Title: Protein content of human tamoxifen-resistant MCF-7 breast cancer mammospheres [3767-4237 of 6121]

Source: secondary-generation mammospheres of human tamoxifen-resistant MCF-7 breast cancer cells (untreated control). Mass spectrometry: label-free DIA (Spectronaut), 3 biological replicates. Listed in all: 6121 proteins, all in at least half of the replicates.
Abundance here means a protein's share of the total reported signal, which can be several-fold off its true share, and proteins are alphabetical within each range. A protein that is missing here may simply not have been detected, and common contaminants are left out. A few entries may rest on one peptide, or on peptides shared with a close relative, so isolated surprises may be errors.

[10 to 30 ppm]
Gene name	Protein
AAR2	Protein AAR2 homolog
ABCB10	ATP-binding cassette sub-family B member 10, mitochondrial
ACACB	Acetyl-CoA carboxylase 2
ACBD6	Acyl-CoA-binding domain-containing protein 6
ACD	Adrenocortical dysplasia protein homolog
ADCK1	AarF domain-containing protein kinase 1
ADD3	Gamma-adducin
ADGRE5	Adhesion G protein-coupled receptor E5
AFG2A	ATPase family gene 2 protein homolog A
AFG2B	ATPase family gene 2 protein homolog B
AGPAT5	1-acyl-sn-glycerol-3-phosphate acyltransferase epsilon
AKTIP	AKT-interacting protein
ALDH16A1	Aldehyde dehydrogenase family 16 member A1
ALG12	Dol-P-Man:Man(7)GlcNAc(2)-PP-Dol alpha-1,6-mannosyltransferase
AMBRA1	Activating molecule in BECN1-regulated autophagy protein 1
ANAPC11	Anaphase-promoting complex subunit 11
ANKLE2	Ankyrin repeat and LEM domain-containing protein 2
ANKRD27	Ankyrin repeat domain-containing protein 27
ANKRD28	Serine/threonine-protein phosphatase 6 regulatory ankyrin repeat subunit A
ANKRD39	Ankyrin repeat domain-containing protein 39
ANKRD40	Ankyrin repeat domain-containing protein 40
AP1S2	AP complex subunit sigma
APBB2	Amyloid beta precursor protein binding family B member 2
APOO	MICOS complex subunit MIC26
ARHGAP12	Rho GTPase-activating protein 12
ARHGAP17	Rho GTPase-activating protein 17
ARHGAP39	Rho GTPase-activating protein 39
ARHGEF11	Rho guanine nucleotide exchange factor 11
ARHGEF7	Rho guanine nucleotide exchange factor 7
ARID1A	AT-rich interactive domain-containing protein 1A
ARL6IP6	ADP-ribosylation factor-like protein 6-interacting protein 6
ARRB1	Beta-arrestin-1
ARSB	Arylsulfatase B
ASB6	Ankyrin repeat and SOCS box protein 6
ASPHD1	Aspartate beta-hydroxylase domain-containing protein 1
ATG13	Autophagy-related protein 13
ATG5	Autophagy protein 5
ATG9A	Autophagy-related protein 9A
ATL1	Atlastin-1
ATP11C	Phospholipid-transporting ATPase IG
ATPAF2	ATP synthase mitochondrial F1 complex assembly factor 2
ATXN2	Ataxin-2
B2M	Beta-2-microglobulin
B3GLCT	Beta-1,3-glucosyltransferase
BCAS4	Breast carcinoma-amplified sequence 4
BCL2L11	Bcl-2-like protein 11
BEND3	BEN domain-containing protein 3
BIRC6	Dual E2 ubiquitin-conjugating enzyme/E3 ubiquitin-protein ligase BIRC6
BORCS6	BLOC-1-related complex subunit 6
BRMS1L	Breast cancer metastasis-suppressor 1-like protein
C14orf119	Uncharacterized protein C14orf119
C18orf21	UPF0711 protein C18orf21
C1GALT1C1	C1GALT1-specific chaperone 1
C1orf174	UPF0688 protein C1orf174
C6orf89	Bombesin receptor-activated protein C6orf89
C9orf40	Uncharacterized protein C9orf40
CA8	Carbonic anhydrase-related protein
CAMKK2	Calcium/calmodulin-dependent protein kinase kinase 2
CAMTA1	Calmodulin-binding transcription activator 1
CASP2	Caspase-2
CBLL1	E3 ubiquitin-protein ligase Hakai
CBX4	E3 SUMO-protein ligase CBX4
CC2D1B	Coiled-coil and C2 domain-containing protein 1B
CCDC59	Thyroid transcription factor 1-associated protein 26
CCDC88C	Protein Daple
CCNB2	G2/mitotic-specific cyclin-B2
CCNL1	Cyclin-L1
CCNT1	Cyclin-T1
CCNT2	Cyclin-T2
CCNY	Cyclin-Y
CD82	CD82 antigen
CDKN1B	Cyclin-dependent kinase inhibitor 1B
CDT1	DNA replication factor Cdt1
CELSR1	Cadherin EGF LAG seven-pass G-type receptor 1
CENPU	Centromere protein U
CEP55	Centrosomal protein of 55 kDa
CGAS	Cyclic GMP-AMP synthase
CHAF1B	Chromatin assembly factor 1 subunit B
CHD3	Chromodomain-helicase-DNA-binding protein 3
CHD6	Chromodomain-helicase-DNA-binding protein 6
CHM	Rab proteins geranylgeranyltransferase component A 1
CHMP2A	Charged multivesicular body protein 2a
CHORDC1	Cysteine and histidine-rich domain-containing protein 1
CIAO3	Cytosolic iron-sulfur assembly component 3
CNOT6	CCR4-NOT transcription complex subunit 6
COPS9	COP9 signalosome complex subunit 9
COQ8A	Atypical kinase COQ8A, mitochondrial
COX11	Cytochrome c oxidase assembly protein COX11, mitochondrial
COX6A1	Cytochrome c oxidase subunit 6A1, mitochondrial
CRADD	Death domain-containing protein CRADD
CRB3	Protein crumbs homolog 3
CREBBP	CREB-binding protein
CRIP2	Cysteine-rich protein 2
CRYBG1	Beta/gamma crystallin domain-containing protein 1
CSNK1D	Casein kinase I isoform delta
CSTF2T	Cleavage stimulation factor subunit 2 tau variant
CTNNBIP1	Beta-catenin-interacting protein 1
CUTC	Copper homeostasis protein cutC homolog
CYP1B1	Cytochrome P450 1B1
CYP4F22	Ultra-long-chain fatty acid omega-hydroxylase
DAG1	Dystroglycan 1
DAXX	Death domain-associated protein 6
DBNL	Drebrin-like protein
DCAKD	Dephospho-CoA kinase domain-containing protein
DCP2	m7GpppN-mRNA hydrolase
DDHD1	Phospholipase DDHD1
DDX31	ATP-dependent DNA helicase DDX31
DDX52	Probable ATP-dependent RNA helicase DDX52
DENND4C	DENN domain-containing protein 4C
DGAT1	Diacylglycerol O-acyltransferase 1
DHX57	Putative ATP-dependent RNA helicase DHX57
DKK1	Dickkopf-related protein 1
DMAP1	DNA methyltransferase 1-associated protein 1
DNAJB12	DnaJ homolog subfamily B member 12
DNAJB14	DnaJ homolog subfamily B member 14
DNAJC21	DnaJ homolog subfamily C member 21
DNTTIP1	Deoxynucleotidyltransferase terminal-interacting protein 1
DPH2	2-(3-amino-3-carboxypropyl)histidine synthase subunit 2
DPY19L1	Probable C-mannosyltransferase DPY19L1
DPYSL5	Dihydropyrimidinase-related protein 5
DTL	Denticleless protein homolog
DYNLT3	Dynein light chain Tctex-type 3
EHBP1	EH domain-binding protein 1
EHHADH	Peroxisomal bifunctional enzyme
EIF4EBP2	Eukaryotic translation initiation factor 4E-binding protein 2
ELP6	Elongator complex protein 6
EPS15	Epidermal growth factor receptor substrate 15
EPS8L1	Epidermal growth factor receptor kinase substrate 8-like protein 1
ERBIN	Erbin
ERCC2	General transcription and DNA repair factor IIH helicase subunit XPD
ERF	ETS domain-containing transcription factor ERF
ESR1	Estrogen receptor
EVPL	Envoplakin
FADS2	Acyl-CoA 6-desaturase
FAM120C	Constitutive coactivator of PPAR-gamma-like protein 2
FAM174B	Membrane protein FAM174B
FAM210B	Protein FAM210B, mitochondrial
FAM83D	Protein FAM83D
FAM89B	Leucine repeat adapter protein 25
FARP2	FERM, ARHGEF and pleckstrin domain-containing protein 2
FBXL15	F-box/LRR-repeat protein 15
FBXL18	F-box/LRR-repeat protein 18
FN1	Fibronectin
FOLH1	Glutamate carboxypeptidase 2
FOXK2	Forkhead box protein K2
FOXP4	Forkhead box protein P4
FPGS	Folylpolyglutamate synthase, mitochondrial
FSTL5	Follistatin-related protein 5
FUNDC1	FUN14 domain-containing protein 1
FUS	RNA-binding protein FUS
FYCO1	FYVE and coiled-coil domain-containing protein 1
FZD6	Frizzled-6
GALNS	N-acetylgalactosamine-6-sulfatase
GALNT14	Polypeptide N-acetylgalactosaminyltransferase 14
GALT	Galactose-1-phosphate uridylyltransferase
GDE1	Glycerophosphodiester phosphodiesterase 1
GEMIN7	Gem-associated protein 7
GEMIN8	Gem-associated protein 8
GLIPR2	Golgi-associated plant pathogenesis-related protein 1
GLUD2	Glutamate dehydrogenase 2, mitochondrial
GMIP	GEM-interacting protein
GMPR	GMP reductase 1
GNB1L	Guanine nucleotide-binding protein subunit beta-like protein 1
GNB5	Guanine nucleotide-binding protein subunit beta-5
GNS	N-acetylglucosamine-6-sulfatase
GPATCH4	G patch domain-containing protein 4
GRAMD4	GRAM domain-containing protein 4
GRHL1	Grainyhead-like protein 1 homolog
GRPEL2	GrpE protein homolog 2, mitochondrial
GTF2B	Transcription initiation factor IIB
GTPBP1	GTP-binding protein 1
GTPBP10	GTP-binding protein 10
HAGHL	Hydroxyacylglutathione hydrolase-like protein
HAUS1	HAUS augmin-like complex subunit 1
HAUS6	HAUS augmin-like complex subunit 6
HEXA	Beta-hexosaminidase subunit alpha
HMG20A	High mobility group protein 20A
HMGCLL1	3-hydroxy-3-methylglutaryl-CoA lyase, cytoplasmic
HMMR	Hyaluronan mediated motility receptor
HOMER1	Homer protein homolog 1
HOOK3	Protein Hook homolog 3
HSD3B7	3 beta-hydroxysteroid dehydrogenase type 7
HTT	Huntingtin
HYCC2	Hyccin 2
ICA1	Islet cell autoantigen 1
IGF1R	Insulin-like growth factor 1 receptor
ILRUN	Protein ILRUN
ING1	Inhibitor of growth protein 1
INTS10	Integrator complex subunit 10
IRAK4	Interleukin-1 receptor-associated kinase 4
IRX5	Iroquois-class homeodomain protein IRX-5
JUNB	Transcription factor JunB
JUND	Transcription factor JunD
KBTBD7	Kelch repeat and BTB domain-containing protein 7
KCT2	Keratinocyte-associated transmembrane protein 2
KCTD3	BTB/POZ domain-containing protein KCTD3
KIAA0040	Uncharacterized protein KIAA0040
KIF1B	Kinesin-like protein KIF1B
KIF21A	Kinesin-like protein KIF21A
KIFC3	Kinesin-like protein KIFC3
LAIR1	Leukocyte-associated immunoglobulin-like receptor 1
LAMA4	Laminin subunit alpha-4
LATS1	Serine/threonine-protein kinase LATS1
LCMT1	Leucine carboxyl methyltransferase 1
LCMT2	tRNA wybutosine-synthesizing protein 4
LENG8	Leukocyte receptor cluster member 8
LRATD1	Protein LRATD1
LRCH3	DISP complex protein LRCH3
LRP2	Low-density lipoprotein receptor-related protein 2
LZTS2	Leucine zipper putative tumor suppressor 2
MAGI1	Membrane-associated guanylate kinase, WW and PDZ domain-containing protein 1
MANBAL	Protein MANBAL
MAP2K3	Dual specificity mitogen-activated protein kinase kinase 3
MAP3K20	Mitogen-activated protein kinase kinase kinase 20
MAP3K6	Mitogen-activated protein kinase kinase kinase 6
MAP3K7	Mitogen-activated protein kinase kinase kinase 7
MATR3	Matrin-3
MAU2	MAU2 chromatid cohesion factor homolog
MBNL2	Muscleblind-like protein 2
MCUB	Calcium uniporter regulatory subunit MCUb, mitochondrial
MED11	Mediator of RNA polymerase II transcription subunit 11
MED20	Mediator of RNA polymerase II transcription subunit 20
MED21	Mediator of RNA polymerase II transcription subunit 21
MED7	Mediator of RNA polymerase II transcription subunit 7
MEGF9	Multiple epidermal growth factor-like domains protein 9
METTL14	N(6)-adenosine-methyltransferase non-catalytic subunit METTL14
METTL9	Protein-L-histidine N-pros-methyltransferase
MFGE8	Lactadherin
MFSD1	Lysosomal dipeptide transporter MFSD1
MICAL3	[F-actin]-monooxygenase MICAL3
MICU2	Calcium uptake protein 2, mitochondrial
MINDY1	Ubiquitin carboxyl-terminal hydrolase MINDY-1
MIS18A	Protein Mis18-alpha
MLLT1	Protein ENL
MOCS2	Molybdopterin synthase catalytic subunit
MORF4L2	Mortality factor 4-like protein 2
MPHOSPH10	U3 small nucleolar ribonucleoprotein protein MPP10
MPV17L2	Mpv17-like protein 2
MRM1	rRNA methyltransferase 1, mitochondrial
MRM3	rRNA methyltransferase 3, mitochondrial
MT-CO1	Cytochrome c oxidase subunit 1
MTMR14	Phosphatidylinositol-3,5-bisphosphate 3-phosphatase MTMR14
MTMR9	Myotubularin-related protein 9
MTRES1	Mitochondrial transcription rescue factor 1
MVP	Major vault protein
MYO19	Unconventional myosin-XIX
N4BP3	NEDD4-binding protein 3
NAA38	N-alpha-acetyltransferase 38, NatC auxiliary subunit
NAF1	H/ACA ribonucleoprotein complex non-core subunit NAF1
NDOR1	NADPH-dependent diflavin oxidoreductase 1
NF2	Merlin
NFIB	Nuclear factor 1
NINJ1	Ninjurin-1
NIPA1	Magnesium transporter NIPA1
NKAP	NF-kappa-B-activating protein
NKIRAS2	NF-kappa-B inhibitor-interacting Ras-like protein 2
NME6	Nucleoside diphosphate kinase 6
NMI	N-myc-interactor
NOB1	RNA-binding protein NOB1
NOM1	Nucleolar MIF4G domain-containing protein 1
NOP16	Nucleolar protein 16
NSMCE1	Non-structural maintenance of chromosomes element 1 homolog
NT5C3B	7-methylguanosine phosphate-specific 5'-nucleotidase
NUB1	NEDD8 ultimate buster 1
NUDT15	Nucleotide triphosphate diphosphatase NUDT15
OBSL1	Obscurin-like protein 1
OFD1	Centriole and centriolar satellite protein OFD1
OGFR	Opioid growth factor receptor
OPN3	Opsin-3
ORMDL3	ORM1-like protein 3
OS9	Protein OS-9
OTUD4	OTU domain-containing protein 4
OXSM	3-oxoacyl-[acyl-carrier-protein] synthase, mitochondrial
P2RX4	P2X purinoceptor 4
PACS2	Phosphofurin acidic cluster sorting protein 2
PAFAH2	Platelet-activating factor acetylhydrolase 2, cytoplasmic
PAK1IP1	p21-activated protein kinase-interacting protein 1
PALM3	Paralemmin-3
PARG	Poly(ADP-ribose) glycohydrolase
PARP12	Protein mono-ADP-ribosyltransferase PARP12
PARS2	Probable proline--tRNA ligase, mitochondrial
PARVA	Alpha-parvin
PBRM1	Protein polybromo-1
PCCA	Propionyl-CoA carboxylase alpha chain, mitochondrial
PCDHGA12/PCDHGC3/PCDHGB4/…	Protocadherin gamma-A12
PCMTD1	Protein-L-isoaspartate O-methyltransferase domain-containing protein 1
PCP4	Calmodulin regulator protein PCP4
PCSK1N	ProSAAS
PDK2	[Pyruvate dehydrogenase (acetyl-transferring)] kinase isozyme 2, mitochondrial
PDRG1	p53 and DNA damage-regulated protein 1
PFKFB2	6-phosphofructo-2-kinase/fructose-2,6-bisphosphatase 2
PGM2L1	Glucose 1,6-bisphosphate synthase
PHF10	PHD finger protein 10
PHLDA3	Pleckstrin homology-like domain family A member 3
PHYH	Phytanoyl-CoA dioxygenase, peroxisomal
PI4K2B	Phosphatidylinositol 4-kinase type 2-beta
PIGG	GPI ethanolamine phosphate transferase 2, catalytic subunit
PIGM	GPI alpha-1,4-mannosyltransferase I, catalytic subunit
PIGQ	Phosphatidylinositol N-acetylglucosaminyltransferase subunit Q
PIK3R4	Phosphoinositide 3-kinase regulatory subunit 4
PINX1	PIN2/TERF1-interacting telomerase inhibitor 1
PIP4K2A	Phosphatidylinositol 5-phosphate 4-kinase type-2 alpha
PKNOX1	Homeobox protein PKNOX1
PLCB4	1-phosphatidylinositol 4,5-bisphosphate phosphodiesterase
PLEKHA7	Pleckstrin homology domain-containing family A member 7
PLEKHS1	Pleckstrin homology domain-containing family S member 1
PLK1	Serine/threonine-protein kinase PLK1
PLPP2	Phospholipid phosphatase 2
PLPP6	Polyisoprenoid diphosphate/phosphate phosphohydrolase PLPP6
PNPLA6	Patatin-like phospholipase domain-containing protein 6
POLR2I	DNA-directed RNA polymerase II subunit RPB9
POLR2J/POLR2J2/POLR2J3	DNA-directed RNA polymerase II subunit RPB11-a
POLR2M	DNA-directed RNA polymerase II subunit GRINL1A, isoforms 4/5
POLR3F	DNA-directed RNA polymerase III subunit RPC6
POLR3GL	DNA-directed RNA polymerase III subunit RPC7-like
POLR3K	DNA-directed RNA polymerase III subunit RPC10
PPAN	Suppressor of SWI4 1 homolog
PPM1D	Protein phosphatase 1D
PPP6R2	Serine/threonine-protein phosphatase 6 regulatory subunit 2
PRDM10	PR domain zinc finger protein 10
PRKAB2	5'-AMP-activated protein kinase subunit beta-2
PRKAR2B	cAMP-dependent protein kinase type II-beta regulatory subunit
PRKCZ	Protein kinase C zeta type
PRR11	Proline-rich protein 11
PRR15L	Proline-rich protein 15-like protein
PSMD4	26S proteasome non-ATPase regulatory subunit 4
PTP4A2	Protein tyrosine phosphatase type IVA 2
PTPRE	Receptor-type tyrosine-protein phosphatase epsilon
PTRH1	Peptidyl-tRNA hydrolase
PUM1	Pumilio homolog 1
PYURF	Protein preY, mitochondrial
R3HCC1L	Coiled-coil domain-containing protein R3HCC1L
RAB20	Ras-related protein Rab-20
RAB29	Ras-related protein Rab-7L1
RAB39B	Ras-related protein Rab-39B
RABEPK	Rab9 effector protein with kelch motifs
RACGAP1	Rac GTPase-activating protein 1
RAD18	E3 ubiquitin-protein ligase RAD18
RAD9A	Cell cycle checkpoint control protein RAD9A
RAI1	Retinoic acid-induced protein 1
RALBP1	RalA-binding protein 1
RASEF	Ras and EF-hand domain-containing protein
RBIS	Ribosomal biogenesis factor
RBKS	Ribokinase
RBMX2	RNA-binding motif protein, X-linked 2
RBPMS	RNA-binding protein with multiple splicing
REX1BD	Required for excision 1-B domain-containing protein
RHPN2	Rhophilin-2
RIOK1	Serine/threonine-protein kinase RIO1
RLIG1	RNA ligase 1
RMC1	Regulator of MON1-CCZ1 complex
RMI2	RecQ-mediated genome instability protein 2
RNF139	E3 ubiquitin-protein ligase RNF139
RNF25	E3 ubiquitin-protein ligase RNF25
RPTOR	Regulatory-associated protein of mTOR
RPUSD2	Pseudouridylate synthase RPUSD2
RRP8	Ribosomal RNA-processing protein 8
RSBN1L	Lysine-specific demethylase RSBN1L
RTTN	Rotatin
RUNDC1	RUN domain-containing protein 1
RYBP	RING1 and YY1-binding protein
S100A8	Protein S100-A8
SAAL1	Protein SAAL1
SAMD1	Sterile alpha motif domain-containing protein 1
SAMD4B	Protein Smaug homolog 2
SARS1	Serine--tRNA ligase, cytoplasmic
SCARB1	SCARB1 protein
SCML2	Sex comb on midleg-like protein 2
SDHAF4	Succinate dehydrogenase assembly factor 4, mitochondrial
SEPTIN11	Septin-11
SERINC5	Serine incorporator 5
SH3BP5	SH3 domain-binding protein 5
SHROOM3	Protein Shroom3
SLC16A1	Monocarboxylate transporter 1
SLC25A28	Mitoferrin-2
SLC25A33	Solute carrier family 25 member 33
SLC27A1	Long-chain fatty acid transport protein 1
SLC29A3	Equilibrative nucleoside transporter 3
SLC2A6	Solute carrier family 2, facilitated glucose transporter member 6
SLC38A9	Sodium-coupled neutral amino acid transporter 9
SLC39A8	Metal cation symporter ZIP8
SLC6A14	Sodium- and chloride-dependent neutral and basic amino acid transporter B(0+)
SLU7	Pre-mRNA-splicing factor SLU7
SMAD3	Mothers against decapentaplegic homolog 3
SMAGP	Small cell adhesion glycoprotein
SMC5	Structural maintenance of chromosomes protein 5
SMC6	Structural maintenance of chromosomes protein 6
SRCAP	Helicase SRCAP
SRFBP1	Serum response factor-binding protein 1
STARD3NL	STARD3 N-terminal-like protein
STEEP1	STING ER exit protein
STX17	Syntaxin-17
STXBP1	Syntaxin-binding protein 1
SULT1A3/SULT1A4	Sulfotransferase 1A3
SYF2	Pre-mRNA-splicing factor SYF2
SYNGR3	Synaptogyrin-3
SYNRG	Synergin gamma
SYTL2	Synaptotagmin-like protein 2
SZRD1	SUZ RNA-binding domain-containing
TAF6L	TAF6-like RNA polymerase II p300/CBP-associated factor-associated factor 65 kDa subunit 6L
TANGO2	Transport and Golgi organization protein 2 homolog
TBC1D10A	TBC1 domain family member 10A
TCAF2	TRPM8 channel-associated factor 2
TEFM	Transcription elongation factor, mitochondrial
TEX2	Testis-expressed protein 2
TFAP4	Transcription factor AP-4
TFG	Protein TFG
TGFBR1	TGF-beta receptor type-1
THBS2	Thrombospondin-2
TIMM17A	Mitochondrial import inner membrane translocase subunit Tim17-A
TIMP3	Metalloproteinase inhibitor 3
TLN2	Talin-2
TMEM123	Porimin
TMEM126B	Complex I assembly factor TMEM126B, mitochondrial
TMEM59	Transmembrane protein 59
TOE1	Target of EGR1 protein 1
TOM1	Target of Myb1 membrane trafficking protein
TOM1L2	TOM1-like protein 2
TOR2A	Torsin-2A
TRABD	TraB domain-containing protein
TRAM2	Translocating chain-associated membrane protein 2
TRAPPC6A	Trafficking protein particle complex subunit 6A
TRIM11	E3 ubiquitin-protein ligase TRIM11
TRIM32	E3 ubiquitin-protein ligase TRIM32
TRNAU1AP	tRNA selenocysteine 1-associated protein 1
TSC22D2	TSC22 domain family protein 2
TSPAN9	Tetraspanin-9
TTC39B	Tetratricopeptide repeat protein 39B
TTI2	TELO2-interacting protein 2
TTYH3	Protein tweety homolog 3
TUBGCP3	Gamma-tubulin complex component 3
TUSC2	Tumor suppressor candidate 2
UBAC1	Ubiquitin-associated domain-containing protein 1
UBALD1	UBA-like domain-containing protein 1
UBAP2	Ubiquitin-associated protein 2
UBR3	E3 ubiquitin-protein ligase UBR3
ULK3	Serine/threonine-protein kinase ULK3
UNC93B1	Protein unc-93 homolog B1
UQCC2	Ubiquinol-cytochrome c reductase complex assembly factor 2
USP30	Ubiquitin carboxyl-terminal hydrolase 30
USP34	Ubiquitin carboxyl-terminal hydrolase 34
UTP15	U3 small nucleolar RNA-associated protein 15 homolog
UXT	Protein UXT
VEZT	Vezatin
VPS28	Vacuolar protein sorting-associated protein 28 homolog
VPS8	Vacuolar protein sorting-associated protein 8 homolog
VRK2	Serine/threonine-protein kinase VRK2
WBP2	WW domain-binding protein 2
WDR46	WD repeat-containing protein 46
WDR47	WD repeat-containing protein 47
WWOX	WW domain-containing oxidoreductase
WWP2	NEDD4-like E3 ubiquitin-protein ligase WWP2
XIAP	E3 ubiquitin-protein ligase XIAP
YARS2	Tyrosine--tRNA ligase, mitochondrial
YIF1B	Protein YIF1B
YTHDF2	YTH domain-containing family protein 2
ZBTB33	Transcriptional regulator Kaiso
ZC3H7B	Zinc finger CCCH domain-containing protein 7B
ZC3HAV1L	Zinc finger CCCH-type antiviral protein 1-like
ZDHHC13	Palmitoyltransferase ZDHHC13
ZDHHC21	Palmitoyltransferase ZDHHC21
ZDHHC7	Palmitoyltransferase ZDHHC7
ZFAND1	AN1-type zinc finger protein 1
ZHX1	Zinc fingers and homeoboxes protein 1
ZNF207	BUB3-interacting and GLEBS motif-containing protein ZNF207
ZNF326	DBIRD complex subunit ZNF326
ZNF664	Zinc finger protein 664
ZNHIT6	Box C/D snoRNA protein 1
ZWILCH	Protein zwilch homolog
ZWINT	Outer kinetochore KNL1 complex subunit ZWINT
ZZEF1	Zinc finger ZZ-type and EF-hand domain-containing protein 1